# Bacillus subtilis serB (Phosphoserine phosphatase)

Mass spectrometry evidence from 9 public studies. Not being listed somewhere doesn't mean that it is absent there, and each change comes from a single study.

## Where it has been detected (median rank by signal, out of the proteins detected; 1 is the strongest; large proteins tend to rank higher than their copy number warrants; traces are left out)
• pellicle biofilm	#400 of 2500 (1 study)
• cultured cells	#520 of 1700 (6 studies, 400 to 940)
• spores and germinating cells	#660 of 1500 (1 study)

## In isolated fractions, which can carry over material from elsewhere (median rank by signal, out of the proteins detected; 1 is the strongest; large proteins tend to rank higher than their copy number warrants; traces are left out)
• cultured cells, cytosol	#140 of 1100 (1 study)

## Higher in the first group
• 3% ethanol (60 min) vs untreated — Bacillus subtilis PY79 wild-type cells — 1.6x (n=3)